## FA 14:3

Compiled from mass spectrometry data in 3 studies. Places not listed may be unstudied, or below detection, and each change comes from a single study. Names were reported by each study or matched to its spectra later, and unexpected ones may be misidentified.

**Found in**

• small intestine contents (Mus musculus) — 1 study
• blood serum (Mus musculus) — 1 study
• liver (Rattus norvegicus) — 1 study